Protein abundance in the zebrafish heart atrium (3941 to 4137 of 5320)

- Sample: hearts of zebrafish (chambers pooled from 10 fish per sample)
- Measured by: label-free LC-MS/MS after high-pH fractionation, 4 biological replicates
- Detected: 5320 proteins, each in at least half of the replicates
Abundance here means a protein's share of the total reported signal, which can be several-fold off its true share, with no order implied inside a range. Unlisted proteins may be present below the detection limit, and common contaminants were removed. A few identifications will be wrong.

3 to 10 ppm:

| gene | accession | description |
| --- | --- | --- |
| ago1 | ENSDARP00000129194 | argonaute RISC catalytic component 1 |
| alkbh7 | ENSDARP00000055247 | alkB, alkylation repair homolog 7 (E. coli) |
| asrgl1 | Q5BKW9 | Isoaspartyl peptidase/L-asparaginase |
| cacna2d2 | ENSDARP00000057249 | calcium channel, voltage-dependent, alpha 2/delta subunit 2 |
| col12a1b | ENSDARP00000009356 | collagen, type XII, alpha 1b |
| cwf19l1 | Q5RGJ5 | CWF19-like protein 1 |
| gtf2f1 | ENSDARP00000009277 | general transcription factor IIF, polypeptide 1 |
| itga7 | ENSDARP00000108831 | integrin, alpha 7 |
| lamtor1 | ENSDARP00000103059 | late endosomal/lysosomal adaptor, MAPK and MTOR activator 1 |
| mars2 | ENSDARP00000025733 | methionyl-tRNA synthetase 2, mitochondrial |
| mrpl40 | ENSDARP00000063942 | mitochondrial ribosomal protein L40 |
| mrps14 | ENSDARP00000089506 | mitochondrial ribosomal protein S14 |
| mtif2 | ENSDARP00000086605 | mitochondrial translational initiation factor 2 |
| myo6b | ENSDARP00000083234 | myosin VIb |
| prkci | Q90XF2 | Protein kinase C iota type |
| prkrira | ENSDARP00000062308 | protein-kinase, interferon-inducible double stranded RNA dependent inhibitor, repressor of (P58 repressor) a |
| prx | ENSDARP00000059038 | periaxin |
| rcc1l | ENSDARP00000077387 | Williams-Beuren syndrome chromosome region 16 homolog (human) |
| sept5a | ENSDARP00000023816 | septin 5a |
| slc25a13 | ENSDARP00000093555 | solute carrier family 25, member 13 |
| sorbs3 | ENSDARP00000113033 | sorbin and SH3 domain containing 3 |
| spra | ENSDARP00000002775 | sepiapterin reductase a |
| trim55b | ENSDARP00000075413 | tripartite motif-containing 55b |
| wapla | ENSDARP00000064816 | wings apart-like homolog a (Drosophila) |
| wu:fj29h11 | ENSDARP00000127032 |  |
| ywhag2 | ENSDARP00000096898 | 3-monooxygenase/tryptophan 5-monooxygenase activation protein, gamma polypeptide 2 |
| zgc:101540 | ENSDARP00000109838 | solute carrier family 27 (fatty acid transporter), member 2 |

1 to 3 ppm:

| gene | protein id | name |
| --- | --- | --- |
| abhd14a | ENSDARP00000109466 | abhydrolase domain containing 14A |
| acot15 | ENSDARP00000041964 | si:dkeyp-89c11.3 |
| adck1 | ENSDARP00000108933 | aarF domain containing kinase 1 |
| aif1l | ENSDARP00000021771 | allograft inflammatory factor 1-like |
| alg11 | ENSDARP00000049513 | asparagine-linked glycosylation 11, alpha-1,2-mannosyltransferase homolog (yeast) |
| ap3m1 | ENSDARP00000104859 | adaptor-related protein complex 3, mu 1 subunit |
| arf1 | ENSDARP00000102498 | ADP-ribosylation factor 1 |
| arhgap10 | ENSDARP00000100587 | Rho GTPase activating protein 10 |
| arih1l | Q6NW85 | E3 ubiquitin-protein ligase arih1l |
| atg16l1 | ENSDARP00000109528 | ATG16 autophagy related 16-like 1 (S. cerevisiae) |
| atp13a1 | ENSDARP00000058957 | ATPase type 13A |
| atp1a1a.3 | ENSDARP00000094626 | ATPase, Na+/K+ transporting, alpha 1a polypeptide, tandem duplicate 3 |
| braf | ENSDARP00000048390 | v-raf murine sarcoma viral oncogene homolog B1 |
| bxdc2 | ENSDARP00000029422 | brix domain containing 2 |
| c2h1orf27 | ENSDARP00000124890 | chromosome 1 open reading frame 27 |
| CABZ01084566.2 | ENSDARP00000110864 | ATP-binding cassette, sub-family F (GCN20), member 3 |
| cadm3 | ENSDARP00000108842 | cell adhesion molecule 3 |
| ccdc22 | ENSDARP00000090542 | coiled-coil domain containing 22 |
| ccdc25 | Q7T312 | Coiled-coil domain-containing protein 25 |
| ccdc93 | ENSDARP00000059573 | coiled-coil domain containing 93 |
| chd1l | ENSDARP00000022305 | chromodomain helicase DNA binding protein 1-like |
| col5a1 | ENSDARP00000120854 | procollagen, type V, alpha 1 |
| cpped1 | ENSDARP00000045608 | calcineurin-like phosphoesterase domain containing 1 |
| csde1 | ENSDARP00000099649 | cold shock domain containing E1, RNA-binding |
| csnk2a2a | ENSDARP00000027027 | casein kinase 2 alpha 2a |
| ctsk | ENSDARP00000007535 | cathepsin K |
| CU694445.1 | ENSDARP00000104355 | shroom family member 3 |
| cyth1a | ENSDARP00000109272 | cytohesin 1a |
| dacha | ENSDARP00000005001 | dachshund a |
| dhx30 | ENSDARP00000101025 | DEAH (Asp-Glu-Ala-His) box helicase 30 |
| dnajc5ga | ENSDARP00000116467 | DnaJ (Hsp40) homolog, subfamily C, member 5 gamma a |
| dsg2l | ENSDARP00000103538 | desmoglein 2 like |
| eif4ea | ENSDARP00000103599 | eukaryotic translation initiation factor 4ea |
| eif4ebp2 | ENSDARP00000040925 | eukaryotic translation initiation factor 4E binding protein 2 |
| ENSDARG00000043851 | ENSDARP00000064386 | Uncharacterized protein |
| ENSDARG00000075451 | ENSDARP00000077878 | FK506 binding protein 15, 133kDa |
| ENSDARG00000075483 | ENSDARP00000102585 | plexin A1 |
| ENSDARG00000087850 | ENSDARP00000105385 | Uncharacterized protein |
| ENSDARG00000093121 | ENSDARP00000112869 | si:dkey-46m10.3 |
| ENSDARP00000075204 | ENSDARP00000075204 | septin 7 |
| ERC1 | ENSDARP00000124740 | ELKS/RAB6-interacting/CAST family member 1 |
| erc1a | ENSDARP00000024145 | ELKS/RAB6-interacting/CAST family member 1a |
| ERGIC1 | ENSDARP00000105911 | endoplasmic reticulum-golgi intermediate compartment (ERGIC) 1 |
| ergic3 | ENSDARP00000055510 | ERGIC and golgi 3 |
| faah2a | Q6DH69 | Fatty-acid amide hydrolase 2-A |
| fbxl20 | ENSDARP00000100443 | F-box and leucine-rich repeat protein 20 |
| fn1a | ENSDARP00000112231 | fibronectin 1a |
| GAN | ENSDARP00000107934 | Uncharacterized protein |
| gatc | A2BHB7 | Glutamyl-tRNA(Gln) amidotransferase subunit C, mitochondrial |
| gkap1 | ENSDARP00000012352 | G kinase anchoring protein 1 |
| glmna | ENSDARP00000075537 | glomulin, FKBP associated protein a |
| gna13b | ENSDARP00000036006 | guanine nucleotide binding protein (G protein), alpha 13b |
| gpsm1b | ENSDARP00000006380 | G-protein signaling modulator 1b |
| hapln1a | ENSDARP00000109404 | hyaluronan and proteoglycan link protein 1a |
| hcn2b | ENSDARP00000118840 | hyperpolarization activated cyclic nucleotide-gated potassium channel 2b |
| hdac11 | ENSDARP00000109681 | histone deacetylase 11 |
| herc4 | ENSDARP00000078318 | HECT and RLD domain containing E3 ubiquitin protein ligase 4 |
| hmgcs1 | ENSDARP00000121903 | 3-hydroxy-3-methylglutaryl-Coenzyme A synthase 1 (soluble) |
| htt | ENSDARP00000069263 | huntingtin |
| igf2bp1 | ENSDARP00000082159 | insulin-like growth factor 2 mRNA binding protein 1 |
| im:6907446 | Q32LR5 | Ashwin |
| isy1 | ENSDARP00000087580 | RAB43, member RAS oncogene family |
| ITGAL | ENSDARP00000065639 | integrin, alpha L (antigen CD11A (p180), lymphocyte function-associated antigen 1 |
| kpna1 | ENSDARP00000120790 | karyopherin alpha 1 (importin alpha 5) |
| lig3 | ENSDARP00000068915 | ligase III, DNA, ATP-dependent |
| lrrc8aa | ENSDARP00000120833 | leucine rich repeat containing 8 family, member A |
| lyrm1 | ENSDARP00000117995 | LYR motif containing 1 |
| madd | ENSDARP00000047207 | MAP-kinase activating death domain |
| magi3 | ENSDARP00000099612 | membrane associated guanylate kinase, WW and PDZ domain containing 3 |
| MAIP1 | ENSDARP00000092338 | chromosome 2 open reading frame 47 |
| mrps15 | ENSDARP00000110881 | mitochondrial ribosomal protein S15 |
| mrps18b | ENSDARP00000014244 | mitochondrial ribosomal protein S18B |
| mrto4 | ENSDARP00000002982 | mRNA turnover 4 homolog (S. cerevisiae) |
| mss51 | ENSDARP00000100427 | MSS51 mitochondrial translational activator |
| mtmr2 | A0JMK5 | Phosphatidylinositol-3,5-bisphosphate 3-phosphatase MTMR2 |
| n6amt2 | ENSDARP00000059401 | N-6 adenine-specific DNA methyltransferase 2 (putative) |
| napba | ENSDARP00000024741 | N-ethylmaleimide-sensitive factor attachment protein, beta a |
| nat14 | ENSDARP00000111670 | N-acetyltransferase 14 (GCN5-related, putative) |
| nbeaa | ENSDARP00000093342 | neurobeachin a |
| neu3.2 | ENSDARP00000017916 | sialidase 3, tandem duplicate 2 |
| nova2 | ENSDARP00000127510 | neuro-oncological ventral antigen 2 |
| nub1 | ENSDARP00000096299 | negative regulator of ubiquitin-like proteins 1 |
| nubp2 | ENSDARP00000112190 | nucleotide binding protein 2 (MinD homolog, E. coli) |
| nudt13 | ENSDARP00000074531 | nudix (nucleoside diphosphate linked moiety X)-type motif 13 |
| nup37 | ENSDARP00000018434 | nucleoporin 37 |
| nup88 | A2CEI4 | Nucleoporin 88 |
| ogdhb | ENSDARP00000115785 | oxoglutarate (alpha-ketoglutarate) dehydrogenase b (lipoamide) |
| p4ha2 | ENSDARP00000027028 | procollagen-proline, 2-oxoglutarate 4-dioxygenase (proline 4-hydroxylase), alpha polypeptide 2 |
| pcdh1b | ENSDARP00000096365 | protocadherin 1b |
| pdap1a | ENSDARP00000066392 | pdgfa associated protein 1a |
| pex5 | ENSDARP00000112065 | peroxisomal biogenesis factor 5 |
| pik3r4 | ENSDARP00000079663 | phosphoinositide-3-kinase, regulatory subunit 4 |
| PITHD1 | ENSDARP00000047635 | PITH (C-terminal proteasome-interacting domain of thioredoxin-like) domain containing 1 |
| pkp3a | ENSDARP00000106964 | plakophilin 3a |
| pla2r1 | ENSDARP00000098758 | phospholipase A2 receptor 1, 180kDa |
| plod1a | ENSDARP00000077830 | procollagen-lysine 1, 2-oxoglutarate 5-dioxygenase 1a |
| plod2 | ENSDARP00000012147 | procollagen-lysine, 2-oxoglutarate 5-dioxygenase 2 |
| pmt | ENSDARP00000088538 | phosphoethanolamine methyltransferase |
| ppp1r14c | ENSDARP00000099187 | protein phosphatase 1, regulatory (inhibitor) subunit 14C |
| prpf31 | Q7SXM7 | U4/U6 small nuclear ribonucleoprotein Prp31 |
| psmb10 | ENSDARP00000090716 | proteasome (prosome, macropain) subunit, beta type, 10 |
| psmg3 | ENSDARP00000040722 | proteasome (prosome, macropain) assembly chaperone 3 |
| ptbp2a | ENSDARP00000109557 | polypyrimidine tract binding protein 2a |
| ptp4a3 | ENSDARP00000039012 | protein tyrosine phosphatase type IVA, member 3 |
| ptpn23a | ENSDARP00000115750 | protein tyrosine phosphatase, non-receptor type 23, a |
| pycr3 | Q5SPD7 | Pyrroline-5-carboxylate reductase 3 |
| PYURF | ENSDARP00000067289 | PIGY upstream reading frame |
| qdpra | ENSDARP00000058788 | quinoid dihydropteridine reductase a |
| RABGAP1 | ENSDARP00000004695 | RAB GTPase activating protein 1 |
| rabgef1 | ENSDARP00000112905 | RAB guanine nucleotide exchange factor (GEF) 1 |
| rabggtb | ENSDARP00000090020 | Rab geranylgeranyltransferase, beta subunit |
| rac2 | ENSDARP00000106947 | ras-related C3 botulinum toxin substrate 2 (rho family, small GTP binding protein Rac2) |
| rbfox2 | ENSDARP00000068474 | RNA binding protein, fox-1 homolog (C. elegans) 2 |
| rbm14a | ENSDARP00000106808 | RNA binding motif protein 14a |
| rfk | ENSDARP00000079806 | riboflavin kinase |
| ric8a | ENSDARP00000107651 | resistance to inhibitors of cholinesterase 8 homolog A |
| rnf123 | ENSDARP00000044428 | ring finger protein 123 |
| rpap3 | ENSDARP00000107727 | RNA polymerase II associated protein 3 |
| scfd2 | ENSDARP00000104899 | sec1 family domain containing 2 |
| scin | ENSDARP00000046608 | scinderin |
| scn12ab | ENSDARP00000088493 | sodium channel, voltage-gated, type XI, alpha subunit |
| scn3b | ENSDARP00000123929 | sodium channel, voltage-gated, type III, beta |
| sdf2 | ENSDARP00000029000 | stromal cell-derived factor 2 |
| sdf2l1 | ENSDARP00000113867 | stromal cell-derived factor 2-like 1 |
| sdk1a | ENSDARP00000118011 | sidekick cell adhesion molecule 1a |
| sec63 | ENSDARP00000006629 | SEC63-like (S. cerevisiae) |
| sf3b5 | ENSDARP00000016634 | splicing factor 3b, subunit 5 |
| sh3kbp1 | ENSDARP00000120586 | SH3-domain kinase binding protein 1 |
| si:ch211-74m13.1 | ENSDARP00000113145 |  |
| si:dkey-16p21.8 | ENSDARP00000129831 | si:dkey-16p21.8 |
| si:dkey-182g1.2 | ENSDARP00000096865 | si:dkey-182g1.2 |
| si:dkey-24l11.2 | ENSDARP00000089121 | si:dkey-24l11.2 |
| si:dkey-98f17.5 | ENSDARP00000118566 | si:dkey-98f17.5 |
| slc12a4 | ENSDARP00000024612 | solute carrier family 12 (potassium/chloride transporters), member 4 |
| smarca1 | ENSDARP00000023313 | SWI/SNF related, matrix associated, actin dependent regulator of chromatin, subfamily a, member 1 |
| smyd2b | ENSDARP00000005268 | SET and MYND domain containing 2b |
| snapin | ENSDARP00000084633 | SNAP-associated protein |
| snrpc | Q8JGS0 | U1 small nuclear ribonucleoprotein C |
| sord | ENSDARP00000069904 | sorbitol dehydrogenase |
| srsf1b | ENSDARP00000102203 | serine/arginine-rich splicing factor 1b |
| stx8 | ENSDARP00000060546 | syntaxin 8 |
| supt16h | ENSDARP00000111043 | suppressor of Ty 16 homolog (S. cerevisiae) |
| SVIP | ENSDARP00000129097 | small VCP/p97-interacting protein |
| tafazzin | F1QCP6 | Tafazzin |
| tbl1xr1a | ENSDARP00000076048 | transducin (beta)-like 1 X-linked receptor 1a |
| tm9sf4 | ENSDARP00000013759 | transmembrane 9 superfamily protein member 4 |
| tmem201 | ENSDARP00000099162 | transmembrane protein 201 |
| tmx1 | ENSDARP00000004160 | thioredoxin-related transmembrane protein 1 |
| tp53bp1 | ENSDARP00000107556 | tumor protein p53 binding protein 1 |
| tpd52l1 | ENSDARP00000062401 | tumor protein D52-like 1 |
| triap1 | ENSDARP00000019097 | TP53 regulated inhibitor of apoptosis 1 |
| trim35-28 | ENSDARP00000041786 | tripartite motif containing 35-28 |
| TRRAP | ENSDARP00000110252 | transformation/transcription domain-associated protein |
| tsnax | ENSDARP00000056925 | translin-associated factor X |
| ttc4 | ENSDARP00000065211 | tetratricopeptide repeat domain 4 |
| txlnbb | ENSDARP00000017195 | taxilin beta b |
| ufsp2 | ENSDARP00000110184 | ufm1-specific peptidase 2 |
| ugt5c3 | ENSDARP00000089576 | UDP glucuronosyltransferase 5 family, polypeptide C3 |
| usp39 | ENSDARP00000061405 | ubiquitin specific peptidase 39 |
| vipb | ENSDARP00000098318 | vasoactive intestinal peptide |
| vps37c | ENSDARP00000067620 | vacuolar protein sorting 37 homolog C (S. cerevisiae) |
| vti1b | ENSDARP00000057378 | vesicle transport through interaction with t-SNAREs homolog 1B (yeast) |
| wdr12 | Q6NX08 | Ribosome biogenesis protein wdr12 |
| wu:fb16f03 | ENSDARP00000108627 | eukaryotic translation initiation factor 4 gamma, 1 |
| yme1l1a | ENSDARP00000104415 | YME1-like 1a |
| zbtb8os | Q566V0 | Protein archease |
| zc3h7a | ENSDARP00000003298 | zinc finger CCCH-type containing 7A |
| zgc:103508 | ENSDARP00000105777 |  |
| zgc:65943 | ENSDARP00000103157 | PRP4 pre-mRNA processing factor 4 homolog (yeast) |
| zgc:86896 | ENSDARP00000093657 |  |